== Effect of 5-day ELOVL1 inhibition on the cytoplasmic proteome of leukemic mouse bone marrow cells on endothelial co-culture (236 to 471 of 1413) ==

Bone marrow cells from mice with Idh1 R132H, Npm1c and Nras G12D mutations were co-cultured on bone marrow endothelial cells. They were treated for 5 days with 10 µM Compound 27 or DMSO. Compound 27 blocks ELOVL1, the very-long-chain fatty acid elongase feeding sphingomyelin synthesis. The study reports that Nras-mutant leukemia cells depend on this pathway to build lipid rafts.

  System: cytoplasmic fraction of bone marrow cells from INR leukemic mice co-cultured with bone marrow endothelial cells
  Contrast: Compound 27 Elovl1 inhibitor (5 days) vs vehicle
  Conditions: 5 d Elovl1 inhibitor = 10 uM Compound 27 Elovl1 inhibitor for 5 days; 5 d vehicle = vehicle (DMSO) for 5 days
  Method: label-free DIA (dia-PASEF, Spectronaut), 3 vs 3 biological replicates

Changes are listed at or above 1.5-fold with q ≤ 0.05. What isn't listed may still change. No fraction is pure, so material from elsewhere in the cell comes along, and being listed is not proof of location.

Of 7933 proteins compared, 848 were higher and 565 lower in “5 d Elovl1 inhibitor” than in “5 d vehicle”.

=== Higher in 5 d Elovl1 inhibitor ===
Gene,Protein,Factor,Same direction in
Cd38,ADP-ribosyl cyclase/cyclic ADP-ribose hydrolase 1,2.8x,3/3
Nadk,NAD kinase,2.8x,3/3
Gch1,GTP cyclohydrolase 1,2.7x,3/3
Trp53i11,Tumor protein p53-inducible protein 11,2.7x,3/3
Il2rg,Cytokine receptor common subunit gamma,2.7x,3/3
Cd63,CD63 antigen,2.7x,3/3
Itgam,Integrin alpha-M,2.7x,3/3
Adgrf5,Adhesion G protein-coupled receptor F5,2.7x,3/3
Cybb,NADPH oxidase 2,2.7x,3/3
Lamp1,Lysosome-associated membrane glycoprotein 1,2.7x,3/3
Fas,Tumor necrosis factor receptor superfamily member 6,2.7x,3/3
Smpdl3b,Acid sphingomyelinase-like phosphodiesterase 3b,2.7x,3/3
Thsd1,Thrombospondin type-1 domain-containing protein 1,2.7x,3/3
Marcksl1,MARCKS-related protein,2.7x,3/3
Tlr2,Toll-like receptor 2,2.7x,3/3
Zbp1,Z-DNA-binding protein 1,2.7x,3/3
Lama5,Laminin subunit alpha-5,2.7x,3/3
Sirpa,Tyrosine-protein phosphatase non-receptor type substrate 1,2.6x,3/3
Dchs1,Protocadherin-16,2.6x,3/3
Pid1,"PTB-containing, cubilin and LRP1-interacting protein",2.6x,3/3
Phlpp1,PH domain leucine-rich repeat-containing protein phosphatase 1,2.6x,3/3
Lgals3,Galectin-3,2.6x,3/3
Kiaa0513,Uncharacterized protein KIAA0513,2.6x,3/3
Stfa3,Stefin-3,2.6x,3/3
Gbp2,Guanylate-binding protein 2,2.6x,3/3
Filip1l,Filamin A-interacting protein 1-like,2.6x,3/3
Asah2,Neutral ceramidase,2.6x,3/3
Trip6,Thyroid receptor-interacting protein 6,2.6x,3/3
Itga3,Integrin alpha-3,2.6x,3/3
Cd200,OX-2 membrane glycoprotein,2.6x,3/3
Cox6a1,"Cytochrome c oxidase subunit 6A1, mitochondrial",2.6x,3/3
Enpp4,Bis(5'-adenosyl)-triphosphatase enpp4,2.6x,3/3
Ttyh2,Protein tweety homolog 2,2.5x,3/3
Cox16,"Cytochrome c oxidase assembly protein COX16 homolog, mitochondrial",2.5x,3/3
Irf7,Interferon regulatory factor 7,2.5x,3/3
Sqstm1,Sequestosome-1,2.5x,3/3
Serpinb8,Serpin B8,2.5x,3/3
Mmrn2,Multimerin-2,2.5x,3/3
Apobec1,C->U-editing enzyme APOBEC-1,2.5x,3/3
Gsap,Gamma-secretase-activating protein,2.5x,3/3
Anxa5,Annexin A5,2.5x,3/3
Xaf1,XIAP-associated factor 1,2.5x,3/3
Lacc1,Purine nucleoside phosphorylase LACC1,2.5x,3/3
P10404,MLV-related proviral Env polyprotein,2.5x,3/3
Grn,Progranulin,2.5x,3/3
Col4a2,Collagen alpha-2(IV) chain,2.5x,3/3
Pi15,Peptidase inhibitor 15,2.5x,3/3
Fblim1,Filamin-binding LIM protein 1,2.5x,3/3
Lyz2,Lysozyme C-2,2.5x,3/3
Agrn,Agrin,2.5x,3/3
Tns1,Tensin-1,2.4x,3/3
Prag1,Inactive tyrosine-protein kinase PRAG1,2.4x,3/3
Plekho1,Pleckstrin homology domain-containing family O member 1,2.4x,3/3
Pld3,5'-3' exonuclease PLD3,2.4x,3/3
Ctsb,Cathepsin B,2.4x,3/3
Acsbg1,Long-chain-fatty-acid--CoA ligase ACSBG1,2.4x,3/3
Bst2,Bone marrow stromal antigen 2,2.4x,3/3
Ren1,Renin-1,2.4x,3/3
Lamb2,Laminin subunit beta-2,2.4x,3/3
Cyp2j6,Cytochrome P450 2J6,2.4x,3/3
Ttyh3,Protein tweety homolog 3,2.4x,3/3
Cdh5,Cadherin-5,2.4x,3/3
Ptgs1,Prostaglandin G/H synthase 1,2.4x,3/3
Acp2,Lysosomal acid phosphatase,2.4x,3/3
Cd72,B-cell differentiation antigen CD72,2.4x,3/3
Csf1r,Macrophage colony-stimulating factor 1 receptor,2.4x,3/3
Mfge8,Lactadherin,2.4x,3/3
Rnf149,E3 ubiquitin-protein ligase RNF149,2.4x,3/3
Fbln2,Fibulin-2,2.4x,3/3
Sema3f,Semaphorin-3F,2.4x,3/3
Gbp6,Guanylate-binding protein 6,2.4x,3/3
Gvin1,Interferon-induced very large GTPase 1,2.4x,3/3
Cox20,"Cytochrome c oxidase assembly protein COX20, mitochondrial",2.4x,3/3
Gsta3,Glutathione S-transferase A3,2.4x,3/3
Cd274,Programmed cell death 1 ligand 1,2.4x,3/3
Fth1,Ferritin heavy chain,2.4x,3/3
Cd93,Complement component C1q receptor,2.4x,3/3
L1cam,Neural cell adhesion molecule L1,2.4x,3/3
Gns,N-acetylglucosamine-6-sulfatase,2.3x,3/3
C9orf72,Guanine nucleotide exchange factor C9orf72 homolog,2.3x,3/3
Nr2f2,COUP transcription factor 2,2.3x,3/3
Oas1a,2'-5'-oligoadenylate synthase 1A,2.3x,3/3
St3gal1,"CMP-N-acetylneuraminate-beta-galactosamide-alpha-2,3-sialyltransferase 1",2.3x,3/3
Hspg2,Basement membrane-specific heparan sulfate proteoglycan core protein,2.3x,3/3
Plpp1,Phospholipid phosphatase 1,2.3x,3/3
Scarb2,Lysosome membrane protein 2,2.3x,3/3
Cyth4,Cytohesin-4,2.3x,3/3
Fgr,Tyrosine-protein kinase Fgr,2.3x,3/3
Ifi205a,Interferon-activable protein 205-A,2.3x,3/3
P2rx7,P2X purinoceptor 7,2.3x,3/3
Ncstn,Nicastrin,2.3x,3/3
Esam,Endothelial cell-selective adhesion molecule,2.3x,3/3
Tex264,Testis-expressed protein 264 homolog,2.3x,3/3
Jun,Transcription factor Jun,2.3x,3/3
Pip5k1c,Phosphatidylinositol 4-phosphate 5-kinase type-1 gamma,2.3x,3/3
Hyal1,Hyaluronidase-1,2.3x,3/3
Mcl1,Induced myeloid leukemia cell differentiation protein Mcl-1 homolog,2.3x,3/3
Pirb,Paired immunoglobulin-like receptor B,2.3x,3/3
Acsl4,Long-chain-fatty-acid--CoA ligase 4,2.3x,3/3
H2-Ab1,"H-2 class II histocompatibility antigen, A beta chain",2.3x,3/3
Aldh3b1,Aldehyde dehydrogenase family 3 member B1,2.3x,3/3
Mrc1,Macrophage mannose receptor 1,2.3x,3/3
Gba1,Lysosomal acid glucosylceramidase,2.3x,3/3
Bcl2l1,Bcl-2-like protein 1,2.3x,3/3
Trpv2,Transient receptor potential cation channel subfamily V member 2,2.3x,3/3
Dusp3,Dual specificity protein phosphatase 3,2.3x,3/3
Vwf,von Willebrand factor,2.3x,3/3
Loxl2,Lysyl oxidase homolog 2,2.2x,3/3
Pon2,Serum paraoxonase/arylesterase 2,2.2x,3/3
Plek,Pleckstrin,2.2x,3/3
Pdlim7,PDZ and LIM domain protein 7,2.2x,3/3
Cdc42ep2,Cdc42 effector protein 2,2.2x,3/3
Myadm,Myeloid-associated differentiation marker,2.2x,3/3
Neo1,Neogenin,2.2x,3/3
Itga5,Integrin alpha-5,2.2x,3/3
Sparc,SPARC,2.2x,3/3
Slc23a2,Solute carrier family 23 member 2,2.2x,3/3
Tpp1,Tripeptidyl-peptidase 1,2.2x,3/3

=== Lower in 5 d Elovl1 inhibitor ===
Gene name,Description,Factor,Same direction in
Atp8a1,Phospholipid-transporting ATPase IA,1.9x,3/3
Mki67,Proliferation marker protein Ki-67,1.9x,3/3
Hmgb2,High mobility group protein B2,1.9x,3/3
Bmx,Cytoplasmic tyrosine-protein kinase BMX,1.9x,3/3
Trim33,E3 ubiquitin-protein ligase TRIM33,1.9x,3/3
Cstf3,Cleavage stimulation factor subunit 3,1.9x,3/3
Rpain,RPA-interacting protein,1.9x,3/3
Hmg20a,High mobility group protein 20A,1.9x,3/3
Arid5b,AT-rich interactive domain-containing protein 5B,1.9x,3/3
Atrip,ATR-interacting protein,1.9x,3/3
Mutyh,Adenine DNA glycosylase,1.9x,3/3
Ubxn7,UBX domain-containing protein 7,1.9x,3/3
Usp11,Ubiquitin carboxyl-terminal hydrolase 11,1.8x,3/3
Lrpprc,"Leucine-rich PPR motif-containing protein, mitochondrial",1.8x,3/3
Mtrex,Exosome RNA helicase MTR4,1.8x,3/3
Med24,Mediator of RNA polymerase II transcription subunit 24,1.8x,3/3
Hpf1,Histone PARylation factor 1,1.8x,3/3
Asrgl1,Isoaspartyl peptidase/L-asparaginase,1.8x,3/3
Mbd6,Methyl-CpG-binding domain protein 6,1.8x,3/3
Numa1,Nuclear mitotic apparatus protein 1,1.8x,3/3
Cmtm7,CKLF-like MARVEL transmembrane domain-containing protein 7,1.8x,3/3
Atp11b,Phospholipid-transporting ATPase IF,1.8x,3/3
Chlsn,Cholesin,1.8x,3/3
Rad51c,DNA repair protein RAD51 homolog 3,1.8x,3/3
Shmt2,"Serine hydroxymethyltransferase, mitochondrial",1.8x,3/3
Cdk8,Cyclin-dependent kinase 8,1.8x,3/3
Ints6,Integrator complex subunit 6,1.8x,3/3
Chaf1a,Chromatin assembly factor 1 subunit A,1.8x,3/3
Rab27a,Ras-related protein Rab-27A,1.8x,3/3
Fanci,Fanconi anemia group I protein homolog,1.8x,3/3
Aen,Apoptosis-enhancing nuclease,1.8x,3/3
Pcyt1b,Choline-phosphate cytidylyltransferase B,1.8x,3/3
Mettl4,N(6)-adenine-specific methyltransferase METTL4,1.8x,3/3
Elane,Neutrophil elastase,1.8x,3/3
Idh3g,"Isocitrate dehydrogenase [NAD] subunit gamma 1, mitochondrial",1.8x,3/3
Ints1,Integrator complex subunit 1,1.8x,3/3
Crebbp,Histone lysine acetyltransferase CREBBP,1.8x,3/3
Scnm1,Sodium channel modifier 1,1.8x,3/3
Rasgrp2,RAS guanyl-releasing protein 2,1.8x,3/3
Acadsb,"Short/branched chain specific acyl-CoA dehydrogenase, mitochondrial",1.8x,3/3
Q8VCE4,Uncharacterized protein C9orf40 homolog,1.8x,3/3
Dapp1,Dual adapter for phosphotyrosine and 3-phosphotyrosine and 3-phosphoinositide,1.8x,3/3
Msh2,DNA mismatch repair protein Msh2,1.8x,3/3
Recql,ATP-dependent DNA helicase Q1,1.8x,3/3
Ddx47,Probable ATP-dependent RNA helicase DDX47,1.8x,3/3
Fam76b,Protein FAM76B,1.8x,3/3
Ints4,Integrator complex subunit 4,1.8x,3/3
Hmgb3,High mobility group protein B3,1.8x,3/3
IntS13,Integrator complex subunit 13,1.8x,3/3
Rpa3,Replication protein A 14 kDa subunit,1.8x,3/3
Rnaseh2c,Ribonuclease H2 subunit C,1.8x,3/3
Gse1,Genetic suppressor element 1,1.8x,3/3
Cdkn2aip,CDKN2A-interacting protein,1.8x,3/3
Rbm28,RNA-binding protein 28,1.8x,3/3
Nthl1,Endonuclease III-like protein 1,1.8x,3/3
Efcab11,EF-hand calcium-binding domain-containing protein 11,1.8x,3/3
Frg1,Protein FRG1,1.8x,3/3
Fen1,Flap endonuclease 1,1.8x,3/3
Gins3,DNA replication complex GINS protein PSF3,1.8x,3/3
Ddx55,ATP-dependent RNA helicase DDX55,1.8x,3/3
Terf2,Telomeric repeat-binding factor 2,1.8x,3/3
Zmym4,Zinc finger MYM-type protein 4,1.8x,3/3
Cebpa,CCAAT/enhancer-binding protein alpha,1.8x,3/3
Prkdc,DNA-dependent protein kinase catalytic subunit,1.8x,3/3
Tet2,Methylcytosine dioxygenase TET2,1.8x,3/3
Supt20h,Transcription factor SPT20 homolog,1.8x,3/3
Cwc27,Spliceosome-associated protein CWC27 homolog,1.8x,3/3
Prim1,DNA primase small subunit,1.8x,3/3
Fancd2,Fanconi anemia group D2 protein homolog,1.8x,3/3
Rfc4,Replication factor C subunit 4,1.8x,3/3
Dcaf1,DDB1- and CUL4-associated factor 1,1.8x,3/3
Bcl2l14,Apoptosis facilitator Bcl-2-like protein 14,1.8x,3/3
Eci2,Enoyl-CoA delta isomerase 2,1.8x,3/3
Zcchc7,Zinc finger CCHC domain-containing protein 7,1.8x,3/3
Ankrd13a,Ankyrin repeat domain-containing protein 13A,1.8x,3/3
Atr,Serine/threonine-protein kinase ATR,1.8x,3/3
F13a1,Coagulation factor XIII A chain,1.8x,3/3
Tespa1,Protein TESPA1,1.8x,3/3
Kyat1,Kynurenine--oxoglutarate transaminase 1,1.8x,3/3
Arap2,"Arf-GAP with Rho-GAP domain, ANK repeat and PH domain-containing protein 2",1.8x,3/3
Riox2,Ribosomal oxygenase 2,1.8x,3/3
Pold1,DNA polymerase delta catalytic subunit,1.8x,3/3
Exosc10,Exosome complex component 10,1.8x,3/3
Rnaseh1,Ribonuclease H1,1.8x,3/3
Ints10,Integrator complex subunit 10,1.8x,3/3
Coil,Coilin,1.8x,3/3
Ints8,Integrator complex subunit 8,1.8x,3/3
Ddx11,ATP-dependent DNA helicase DDX11,1.7x,3/3
Thap11,THAP domain-containing protein 11,1.7x,3/3
Casp2,Caspase-2,1.7x,3/3
Ncoa2,Nuclear receptor coactivator 2,1.7x,3/3
Nasp,Nuclear autoantigenic sperm protein,1.7x,3/3
Med13,Mediator of RNA polymerase II transcription subunit 13,1.7x,3/3
Rfc1,Replication factor C subunit 1,1.7x,3/3
Snrpa1,U2 small nuclear ribonucleoprotein A',1.7x,3/3
Ash2l,Set1/Ash2 histone methyltransferase complex subunit ASH2,1.7x,3/3
Wrnip1,ATPase WRNIP1,1.7x,3/3
Macrod1,ADP-ribose glycohydrolase MACROD1,1.7x,3/3
Mlycd,"Malonyl-CoA decarboxylase, mitochondrial",1.7x,3/3
Med25,Mediator of RNA polymerase II transcription subunit 25,1.7x,3/3
Mmut,"Methylmalonyl-CoA mutase, mitochondrial",1.7x,3/3
Nucks1,Nuclear ubiquitous casein and cyclin-dependent kinase substrate 1,1.7x,3/3
Sgo2a,Shugoshin 2A,1.7x,3/3
Zc3h8,Zinc finger CCCH domain-containing protein 8,1.7x,3/3
Blm,RecQ-like DNA helicase BLM,1.7x,3/3
Khdc4,KH homology domain-containing protein 4,1.7x,3/3
Asxl2,Putative Polycomb group protein ASXL2,1.7x,3/3
Mettl22,Methyltransferase-like protein 22,1.7x,3/3
Clpp,"ATP-dependent Clp protease proteolytic subunit, mitochondrial",1.7x,3/3
Parp1,Poly [ADP-ribose] polymerase 1,1.7x,3/3
Stam,Signal transducing adapter molecule 1,1.7x,3/3
Nhsl2,NHS-like protein 2,1.7x,3/3
Mef2d,Myocyte-specific enhancer factor 2D,1.7x,3/3
Repin1,DNA-binding protein REPIN1,1.7x,3/3
Gna15,Guanine nucleotide-binding protein subunit alpha-15,1.7x,3/3
Chaf1b,Chromatin assembly factor 1 subunit B,1.7x,3/3
Pals2,Protein PALS2,1.7x,3/3
Htatsf1,17S U2 SnRNP complex component HTATSF1,1.7x,3/3